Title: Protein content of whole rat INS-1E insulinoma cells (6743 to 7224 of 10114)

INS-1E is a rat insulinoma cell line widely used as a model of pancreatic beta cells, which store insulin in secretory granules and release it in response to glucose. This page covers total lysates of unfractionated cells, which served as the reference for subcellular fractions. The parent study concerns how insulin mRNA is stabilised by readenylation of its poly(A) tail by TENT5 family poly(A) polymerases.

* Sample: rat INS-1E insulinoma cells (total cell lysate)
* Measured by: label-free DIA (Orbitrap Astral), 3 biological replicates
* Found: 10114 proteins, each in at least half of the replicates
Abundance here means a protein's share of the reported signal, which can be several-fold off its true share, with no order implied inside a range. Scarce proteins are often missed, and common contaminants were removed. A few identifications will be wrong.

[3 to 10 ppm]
gene,protein name
A0ABK0LWS0,"Essential MCU regulator, mitochondrial"
Abca3,Phospholipid-transporting ATPase ABCA3
Abhd17a,Alpha/beta hydrolase domain-containing protein 17A
Abtb3,Ankyrin repeat- and BTB/POZ domain-containing protein 3
Adamts14,"ADAM metallopeptidase with thrombospondin type 1 motif, 14"
Adck5,AarF domain containing kinase 5
Adcy9,Adenylate cyclase type 9
Aebp2,AE binding protein 2
Aga,N(4)-(Beta-N-acetylglucosaminyl)-L-asparaginase
Akt1s1,AKT1 substrate 1
Ammecr1,AMMECR nuclear protein 1
Ankrd46,Ankyrin repeat domain-containing protein 46
Ankzf1,tRNA endonuclease ANKZF1
Arhgef6,Rho guanine nucleotide exchange factor 6
Ark2n,Arkadia (RNF111) N-terminal like PKA signaling regulator 2N
Arl5a,ADP-ribosylation factor-like protein 5A
Arl6ip6,ADP-ribosylation factor-like protein 6-interacting protein 6
Armc5,Armadillo repeat-containing protein 5
Asb3,Ankyrin repeat and SOCS box-containing 3
Atf2,Cyclic AMP-dependent transcription factor ATF-2
Atg4c,Cysteine protease
Atp13a3,Polyamine-transporting ATPase 13A3
Atp5pf,"ATP synthase peripheral stalk subunit F6, mitochondrial"
Atp7a,Copper-transporting ATPase 1
Aurka,Aurora kinase A
Auts2,Activator of transcription and developmental regulator AUTS2
B3gnt2,Hexosyltransferase
B4galnt4,"Beta-1,4-N-acetylgalactosaminyltransferase"
Bad,Bcl2-associated agonist of cell death
Bag1,BAG family molecular chaperone regulator 1
Bard1,BRCA1-associated RING domain protein 1
Bbs4,BBSome complex member BBS4
Bbs9,Bardet-Biedl syndrome 9
Bcl2l11,Bcl-2-like protein 11
Bcl9,B-cell CLL/lymphoma 9 protein
Bhlha15,Class A basic helix-loop-helix protein 15
Bicc1,BicC family RNA binding protein 1
Bloc1s3,Biogenesis of lysosome-related organelles complex 1 subunit 3
Bloc1s4,Biogenesis of lysosomal organelles complex 1 subunit 4
BMT2,S-adenosylmethionine sensor upstream of mTORC1
Brpf3,"Bromodomain and PHD finger containing, 3"
Brsk1,Serine/threonine-protein kinase BRSK1
Btg1,Protein BTG1
Bud13,BUD13 homolog
C19h1orf198,Similar to human chromosome 1 open reading frame 198
C1h19orf47,Uncharacterized protein C19orf47 homolog
Cacna1g,Voltage-dependent T-type calcium channel subunit alpha-1G
Camkmt,Calmodulin-lysine N-methyltransferase
Capn15,Calpain-15
Cbx7,Chromobox 7
Ccdc112,Coiled-coil domain containing 112
Ccdc127,Coiled-coil domain-containing protein 127
Ccdc149,Coiled-coil domain containing 149
Ccdc9,Coiled-coil domain containing 9
Ccne1,G1/S-specific cyclin-E1
Ccnq,Cyclin-Q
Ccser2,Coiled-coil serine-rich protein 2
Cd200l1,CD200 molecule like 1
Cdca5,Cell division cycle associated 5
Cdk20,Cyclin-dependent kinase 20
Cdkal1,tRNA-t(6)A37 methylthiotransferase
Cep250,Centrosomal protein 250
Cep44,Centrosomal protein of 44 kDa
Cep55,Centrosomal protein of 55 kDa
Cetn2,Centrin 2
Cetn3,Centrin-3
Cfap410,Cilia- and flagella-associated protein 410
Chfr,E3 ubiquitin-protein ligase CHFR
Ciao2a,Cytosolic iron-sulfur assembly component 2A
Cib1,Calcium and integrin-binding protein 1
Cisd3,CDGSH iron sulfur domain 3
Cit,Citron rho-interacting kinase
Ciz1,CDKN1A interacting zinc finger protein 1
Cks1b,Cyclin-dependent kinases regulatory subunit
Cks2,Cyclin-dependent kinases regulatory subunit
Clip4,"CAP-GLY domain containing linker protein family, member 4"
Cln8,Protein CLN8
Clstn1,Calsyntenin-1
Cnst,"Consortin, connexin sorting protein"
Cntrob,"Centrobin, centriole duplication and spindle assembly protein"
Coa5,Cytochrome c oxidase assembly factor 5
Coa7,Cytochrome c oxidase assembly factor 7
Coil,Coilin
Cox10,"Protoheme IX farnesyltransferase, mitochondrial"
Cpa2,Carboxypeptidase A4
Crhr1,Corticotropin-releasing factor receptor 1
Crtap,Cartilage associated protein
Csad,Cysteine sulfinic acid decarboxylase
Csgalnact2,Hexosyltransferase
Cul7,Cullin 7
Cyria,CYFIP related Rac1 interactor A
Daam1,Disheveled-associated activator of morphogenesis 1
Dagla,Diacylglycerol lipase-alpha
Dcaf5,DDB1 and CUL4 associated factor 5
Dclre1b,5' exonuclease Apollo
Dcun1d4,DCN1-like protein
Ddx19b,RNA helicase
Dennd1b,DENN domain containing 1B
Derl3,Derlin
Dgcr2,DiGeorge syndrome critical region gene 2
Dgki,Diacylglycerol kinase iota
Dipk1a,Divergent protein kinase domain 1A
Dlg5,Disks large homolog 5
Dlgap3,DLG associated protein 3
Dll1,Delta-like protein 1
Dmwd,"DM1 locus, WD repeat containing"
Dna2,DNA replication ATP-dependent helicase/nuclease
Dnajb14,DnaJ homolog subfamily B member 14
Dnajb4,DnaJ heat shock protein family (Hsp40) member B4
Dnajc15,DnaJ heat shock protein family (Hsp40) member C15
Dnajc16,DnaJ homolog subfamily C member 16
Dock10,Dedicator of cytokinesis 10
Dpf1,Double PHD fingers 1
Dph1,2-(3-amino-3-carboxypropyl)histidine synthase subunit 1
Dpy19l1,Protein C-mannosyl-transferase DPY19L1
Dtd2,D-aminoacyl-tRNA deacylase 2
Dtnb,Dystrobrevin
Dusp12,Dual specificity protein phosphatase 12
Dvl1,Segment polarity protein dishevelled homolog DVL-1
E2f3,E2F transcription factor 3
Edem1,"alpha-1,2-Mannosidase"
Edn3,Endothelin-3
Efhc1,EF-hand domain containing 1
Elf2,E74 like ETS transcription factor 2
Elf3,ETS-related transcription factor Elf-3
Ell,Elongation factor for RNA polymerase II
Eml2,EMAP like 2
Enc1,Ectodermal-neural cortex 1
ENSRNOG00000068549,Non-histone chromosomal protein HMG-17
Eola2,Endothelium and lymphocyte associated ASCH domain 2
Epc2,Enhancer of polycomb homolog
Erbin,Erbin
Ercc1,"ERCC excision repair 1, endonuclease non-catalytic subunit"
Erf,Ets2 repressor factor
F8a1,40-kDa huntingtin-associated protein
Fam110b,Protein FAM110B
Fam120c,Family with sequence similarity 120 member C
Fam177a1,"Family with sequence similarity 177, member A1"
Fars2,"Phenylalanine--tRNA ligase, mitochondrial"
Fbln1,Fibulin-1
Fbn2,Fibrillin-2
Fbrsl1,Fibrosin-like 1
Fbxl17l1,RIKEN cDNA B630019K06 gene
Fbxo28,F-box protein 28
Fbxo42,F-box protein 42
Fbxo45,F-box/SPRY domain-containing protein 1
Fcf1,Fcf1 rRNA-processing protein
Fem1a,Protein fem-1 homolog A
Fem1c,Protein fem-1 homolog C
Fgfr1op2,FGFR1 oncogene partner 2 homolog
Fkbpl,FK506-binding protein-like
Flcn,Folliculin
Flywch2,FLYWCH family member 2
Fmn2,Formin 2
Frrs1l,DOMON domain-containing protein FRRS1L
Fsbp,Fibrinogen silencer-binding protein
Gabrq,Gamma-aminobutyric acid receptor subunit theta
Gad1,Glutamate decarboxylase 1
Galnt7,N-acetylgalactosaminyltransferase 7
Gapdh-ps17,glyceraldehyde-3-phosphate dehydrogenase (phosphorylating)
Gatad1,GATA zinc finger domain-containing protein 1
Gca,Grancalcin
Gfer,FAD-linked sulfhydryl oxidase ALR
Gid4,GID complex subunit 4
Gins3,DNA replication complex GINS protein PSF3
Gipc3,"GIPC PDZ domain containing family, member 3"
Glyctk,Glycerate kinase
Gm2a,Ganglioside GM2 activator
Gmcl1,"Germ cell-less 1, spermatogenesis associated"
Gmeb1,Glucocorticoid modulatory element-binding protein 1
Gmpr,GMP reductase
Gnat3,Guanine nucleotide-binding protein G(t) subunit alpha-3
Gnb5,Guanine nucleotide-binding protein subunit beta-5
Gon4l,GON-4-like protein
Gpat3,Glycerol-3-phosphate acyltransferase 3
Grid1,"Glutamate receptor ionotropic, delta-1"
Gtf2h1,General transcription factor IIH subunit 1
Gtf2ird2,GTF2I repeat domain containing 2
Hap1,Huntingtin-associated protein 1
Haspin,Serine/threonine-protein kinase haspin
Haus1,HAUS augmin-like complex subunit 1
Hebp2,Heme-binding protein 2
Heca,"Hdc homolog, cell cycle regulator"
Heg1,Heart development protein with EGF-like domains 1
Hmgn3,High mobility group nucleosome-binding domain-containing protein 3
Hormad2,HORMA domain containing 2
Hpgd,15-hydroxyprostaglandin dehydrogenase [NAD(+)]
Hscb,Iron-sulfur cluster co-chaperone protein HscB
Hycc2,Hyccin PI4KA lipid kinase complex subunit 2
Ift22,Intraflagellar transport protein 22 homolog
Ift57,Intraflagellar transport protein 57 homolog
Igsf11,Immunoglobulin superfamily member 11
Ikbip,Inhibitor of nuclear factor kappa-B kinase-interacting protein
Immp2l,Mitochondrial inner membrane protease subunit
Ing2,Inhibitor of growth protein
Ing5,Inhibitor of growth protein
Ino80c,INO80 complex subunit C
Inpp4b,"phosphatidylinositol-3,4-bisphosphate 4-phosphatase"
Inpp5a,Inositol polyphosphate-5-phosphatase A
Ireb2,Iron-responsive element-binding protein 2
Irf2,Interferon regulatory factor 2
Itga6,Integrin subunit alpha 6
Itgb3bp,Centromere protein R
Itprid2,ITPR interacting domain containing 2
Itprip,"Inositol 1,4,5-trisphosphate receptor-interacting protein"
Jmjd8,JmjC domain-containing protein 8
Katnip,Katanin interacting protein
Kctd17,Potassium channel tetramerization domain containing 17
Kdf1,Keratinocyte differentiation factor 1
Kdm6b,Lysine-specific demethylase 6B
Kif18a,Kinesin-like protein
Lacc1,Laccase domain containing 1
Large2,Xylosyl- and glucuronyltransferase LARGE2
Ldaf1,Lipid droplet assembly factor 1
Lgi2,"Leucine-rich repeat LGI family, member 2"
Lin54,Protein lin-54 homolog
Lin9,Lin-9 DREAM MuvB core complex component
Lmln,Leishmanolysin-like peptidase
LOC134486458,PET117 homolog
Lpin2,phosphatidate phosphatase
Lpl,Lipoprotein lipase
Lrfn1,Leucine-rich repeat and fibronectin type III domain-containing protein 1
Lrfn4,Leucine-rich repeat and fibronectin type-III domain-containing protein 4
Lrp8,Low-density lipoprotein receptor-related protein 8
Lsm10,U7 snRNA-associated Sm-like protein LSm10
Macir,Macrophage immunometabolism regulator
Maml1,Mastermind-like transcriptional coactivator 1
Man1a1,"alpha-1,2-Mannosidase"
Map4k3,Mitogen-activated protein kinase kinase kinase kinase
Mapk11,mitogen-activated protein kinase
Mapk8ip2,C-Jun-amino-terminal kinase-interacting protein 2
Mapkap1,Target of rapamycin complex 2 subunit MAPKAP1
Mb21d2,Nucleotidyltransferase MB21D2
Med11,Mediator of RNA polymerase II transcription subunit 11
Med15,Mediator of RNA polymerase II transcription subunit 15
Mef2a,Myocyte enhancer factor 2a
Mettl15,12S rRNA N(4)-cytidine methyltransferase METTL15
Mettl17,"Ribosome assembly protein METTL17, mitochondrial"
Mex3a,Mex-3 RNA binding family member A
Mgrn1,E3 ubiquitin-protein ligase MGRN1
Micall1,MICAL-like protein 1
Mier1,Mesoderm induction early response protein 1
Mindy4,Ubiquitin carboxyl-terminal hydrolase MINDY
Mkrn2os,MKRN2 opposite strand
Mlh1,DNA mismatch repair protein MLH1
Mmd,Monocyte to macrophage differentiation-associated
Morc4,MORC family CW-type zinc finger 4
Mpdz,Multiple PDZ domain protein
Msantd2,Myb/SANT DNA binding domain containing 2
Mterf1,"Transcription termination factor 1, mitochondrial"
Mtm1,Myotubularin
Mtmr11,Myotubularin related protein 11
Mtrr,Methionine synthase reductase
Mul1,Mitochondrial ubiquitin ligase activator of NFKB 1
Myadm,Myeloid-associated differentiation marker
Myo16,Unconventional myosin-XVI
Myrf,Myelin regulatory factor
Nadk,NAD kinase
Nap1l3,Nucleosome assembly protein 1-like 3
Ndel1,Nuclear distribution protein nudE-like 1
Neurod1,Neurogenic differentiation factor 1
Nfkbil1,NF-kappa-B inhibitor-like protein 1
Nme7,Nucleoside diphosphate kinase homolog 7
Nop9,NOP9 nucleolar protein
Notch1,Neurogenic locus notch homolog protein 1
Nrde2,"NRDE-2, necessary for RNA interference, domain containing"
Nt5e,5'-nucleotidase
Nudt13,"NAD(P)H pyrophosphatase NUDT13, mitochondrial"
Ormdl3,ORM1-like protein
Osbpl6,Oxysterol-binding protein
Otud7a,ubiquitinyl hydrolase 1
Pals1,Protein PALS1
Panx1,Pannexin-1
Paqr3,Progestin and adipoQ receptor family member 3
Pcp4l1,Purkinje cell protein 4-like 1
Pcsk6,Proprotein convertase subtilisin/kexin type 6
Pdlim4,PDZ and LIM domain protein 4
Pdss2,All trans-polyprenyl-diphosphate synthase PDSS2
Pdzk1ip1,PDZK1-interacting protein 1
Pex13,Peroxisomal membrane protein PEX13
Pgap4,GPI-N-acetylgalactosamine transferase PGAP4
Pgbd5,PiggyBac transposable element derived 5
Phf12,PHD finger protein 12
Phtf2,Putative homeodomain transcription factor 2
Pias4,E3 SUMO-protein ligase PIAS4
Pip5k1b,Phosphatidylinositol 4-phosphate 5-kinase type-1 beta
Pja2,E3 ubiquitin-protein ligase Praja-2
Pla2g15,Lysosomal phospholipase A and acyltransferase
Plekha2,Pleckstrin homology domain containing A2
Plppr4,Phospholipid phosphatase related 4
Pms1,"PMS1 homolog 1, mismatch repair system component"
Polr1f,DNA-directed RNA polymerase subunit
Polr3d,RNA polymerase III subunit D
Pomt1,Protein O-mannosyl-transferase 1
Pou3f2,"POU domain, class 3, transcription factor 2"
Prag1,Inactive tyrosine-protein kinase PRAG1
Prox1,Prospero homeobox 1
Psen1,Presenilin-1
Ptch1,Patched
Ptgs1,Prostaglandin G/H synthase 1
Ptprs,Receptor-type tyrosine-protein phosphatase S
Ptprt,protein-tyrosine-phosphatase
Pyroxd1,Pyridine nucleotide-disulfide oxidoreductase domain-containing protein 1
Qpctl,Glutaminyl-peptide cyclotransferase-like protein
Qser1,Glutamine and serine rich 1
R3hdm2,R3H domain containing 2
Rab11fip5,Rab11 family-interacting protein 5
Rab13,Ras-related protein Rab-13
Rab6b,Ras-related protein Rab-6B
Rai1,Retinoic acid induced 1
Rc3h1,RING-type E3 ubiquitin transferase
Reep2,Receptor expression-enhancing protein
Repin1,DNA-binding protein REPIN1
Rexo1,RNA exonuclease 1 homolog
Rflna,Refilin A
Ripk2,Receptor-interacting serine/threonine-protein kinase 2
Rmdn2,Regulator of microtubule dynamics protein 2
Rnaseh2a,Ribonuclease H2 subunit A
Rnf185,E3 ubiquitin-protein ligase RNF185
Rnf214,Ring finger protein 214
Rnf25,Ring finger protein 25
Rora,RAR-related orphan receptor A
Rps6kc1,Ribosomal protein S6 kinase delta-1
Rreb1,Ras-responsive element-binding protein 1
Rrp15,RRP15-like protein
Rrp36,rRNA biogenesis protein RRP36
Rsbn1,Round spermatid basic protein 1
Rsph1,Radial spoke head 1 homolog
Rspo4,R-spondin 4
Rtn2,Reticulon-2
Sapcd2,Suppressor APC domain containing 2
Sash1,SAM and SH3 domain containing 1
Satb1,DNA-binding protein SATB
Sbf2,SET binding factor 2
Scap,Sterol regulatory element-binding protein cleavage-activating protein
Sdhaf1,"Succinate dehydrogenase assembly factor 1, mitochondrial"
Secisbp2l,SECIS binding protein 2-like
Selenow,Selenoprotein W
Sema4c,Semaphorin 4C
Sema4d,Semaphorin-4D
Serhl2,Serine hydrolase-like 2
Sez6,Seizure related 6 homolog
Sfmbt2,Scm-like with four mbt domains 2
Sh3gl3,Endophilin-A3
Slain1,"SLAIN motif family, member 1"
Slc12a5,Solute carrier family 12 member 5
Slc16a1,Monocarboxylate transporter 1
Slc1a1,Excitatory amino acid transporter 3
Slc20a2,Sodium-dependent phosphate transporter 2
Slc25a35,"Solute carrier family 25, member 35"
Slc25a36,Solute carrier family 25 member 36
Slc25a44,Solute carrier family 25 member 44
Slc29a2,Equilibrative nucleoside transporter 2
Slc2a8,"Solute carrier family 2, facilitated glucose transporter member 8"
Slc35a2,Solute carrier family 35 member A2
Slc4a8,Electroneutral sodium bicarbonate exchanger 1
Slfn13,Schlafen family member 13
Smg7,Nonsense-mediated mRNA decay factor
Smim20,Small integral membrane protein 20
Snph,Syntaphilin
Snupn,Snurportin-1
Sowahb,Sosondowah ankyrin repeat domain family member B
Sp2,Sp2 transcription factor
Sp4,Sp4 transcription factor
Spindoc,Spindlin interactor and repressor of chromatin binding
Spock3,"SPARC/osteonectin, cwcv and kazal like domains proteoglycan 3"
Spop,Speckle type BTB/POZ protein
Sppl2a,Signal peptide peptidase-like 2A
Spry4,Sprouty RTK signaling antagonist 4
Srek1ip1,SREK1-interacting protein 1
Srrm3,Serine/arginine repetitive matrix 3
Ssna1,SS nuclear autoantigen 1
St6galnac4,"ST6 N-acetylgalactosaminide alpha-2,6-sialyltransferase 4"
St8sia1,"Alpha-N-acetylneuraminide alpha-2,8-sialyltransferase"
Stard13,StAR-related lipid transfer domain containing 13
Sting1,Stimulator of interferon genes protein
Sts,Steryl-sulfatase
Svip,Small VCP/p97-interacting protein
Syt4,Synaptotagmin-4
Tada2a,Transcriptional adapter 2-alpha
Taf12,Transcription initiation factor TFIID subunit 12
Taf9b,Transcription initiation factor TFIID subunit 9B
Tarbp2,RISC-loading complex subunit TARBP2
Tatdn2,TatD DNase domain containing 2
Tbc1d14,TBC1 domain family member 14
Tbc1d2,TBC1 domain family member 2A
Tbc1d2b,"TBC1 domain family, member 2B"
Tbc1d30,TBC1 domain family member 30
Tbl1xr1,F-box-like/WD repeat-containing protein TBL1XR1
Tceal1,Transcription elongation factor A protein-like 1
Tcf12,Transcription factor 12
Tent2,Poly(A) RNA polymerase GLD2
Tent4b,Terminal nucleotidyltransferase 4B
Thap12,THAP domain containing 12
Thap4,Peroxynitrite isomerase THAP4
Tiam1,TIAM Rac1 associated GEF 1
Timp2,Metalloproteinase inhibitor 2
Tk1,Thymidine kinase
Tlcd4,TLC domain containing 4
Tlk2,Tousled-like kinase 2
Tmcc2,Transmembrane and coiled-coil domain family 2
Tmem115,Transmembrane protein 115
Tmem179b,Transmembrane protein 179B
Tmem184b,Transmembrane protein 184B
Tmem237,Transmembrane protein 237
Tmem35b,Transmembrane protein 35B
Tmem38b,Trimeric intracellular cation channel type B
Tmem59,Transmembrane protein 59
Tmem62,Transmembrane protein 62
Tmem63c,Osmosensitive cation channel TMEM63C
Tmtc2,dolichyl-phosphate-mannose--protein mannosyltransferase
Tmub1,Transmembrane and ubiquitin-like domain-containing protein 1
Tnrc6c,Trinucleotide repeat containing adaptor 6C
Tpk1,Thiamine pyrophosphokinase
Tpst1,Protein-tyrosine sulfotransferase 1
Trak2,Trafficking kinesin-binding protein 2
Trim8,Tripartite motif-containing 8
Trmt11,tRNA (guanine(10)-N(2))-methyltransferase TRMT11
Trpm3,Transient receptor potential cation channel subfamily M member 3
Ttc13,Tetratricopeptide repeat domain 13
Ttc14,Tetratricopeptide repeat domain 14
Ttc39b,Tetratricopeptide repeat protein 39B
Ttc7a,Tetratricopeptide repeat domain 7A
Ttll1,Polyglutamylase complex subunit TTLL1
Tub,Tubby protein homolog
Tulp3,Tubby-like protein
Tulp4,Tubby-related protein 4
Ubn1,Ubinuclein 1
Ubtd2,Ubiquitin domain containing 2
Ufsp1,UFM1-specific peptidase 1
Ulk1,Serine/threonine-protein kinase
Ulk2,non-specific serine/threonine protein kinase
Uros,Uroporphyrinogen III synthase
Usp33,Ubiquitin carboxyl-terminal hydrolase
Usp35,ubiquitinyl hydrolase 1
Usp51,Ubiquitin carboxyl-terminal hydrolase
Utp11,U3 small nucleolar RNA-associated protein 11
Utp23,"UTP23, small subunit processome component"
Vangl1,Vang-like protein
Vgll4,Vestigial like 4 (Drosophila)
Wdr3,WD repeat domain 3
Wdr55,IK cytokine
Wdr62,WD repeat domain 62
Wdr76,WD repeat-containing protein 76
Wsb1,WD repeat and SOCS box-containing protein 1
Wsb2,WD repeat and SOCS box-containing 2
Wtap,Pre-mRNA-splicing regulator WTAP
Xpr1,Solute carrier family 53 member 1
Yjefn3,NADH dehydrogenase [ubiquinone] 1 alpha subcomplex subunit 13
Yod1,Ubiquitin thioesterase OTU1
Zbtb11,Zinc finger and BTB domain-containing protein 11
Zbtb3,Zinc finger and BTB domain containing 3
Zbtb41,Zinc finger and BTB domain containing 41
Zbtb47,Zinc finger and BTB domain containing 47
Zc3h6,Zinc finger CCCH type containing 6
Zcchc18,"Zinc finger, CCHC domain containing 18"
Zdhhc6,Palmitoyltransferase
Zfand1,AN1-type zinc finger protein 1
Zfp113,Zinc finger protein 3
Zfp169,Zinc finger protein 169
Zfp281,Zinc finger protein 281
Zfp318,Zinc finger protein 318
Zfp358,Zinc finger protein 358
Zfp407,Zinc finger protein 407
Zfp446,Zinc finger protein 446
Zfp451,Zinc finger protein 451
Zfp618,Zinc finger protein 618
Zfp655,Zinc finger protein 655
Zfp696,RIKEN cDNA 9130023H24 gene like
Zfp74,Zinc finger protein 569
Zfp772,Zinc finger protein 772
Zfp869,Zinc finger protein 869
Zfp950l4,Zinc finger protein 950 like 4
Znf260,Zinc finger protein 260
Znf384,Zinc finger protein 384
Znf414,Zinc finger protein 414
Znf865,Zinc finger protein 865
Znhit2,"Zinc finger, HIT-type containing 2"
Znhit6,Box C/D snoRNA protein 1
Zswim3,"Zinc finger, SWIM-type containing 3"
Zyx,Zyxin
Zzz3,"Zinc finger, ZZ-type containing 3"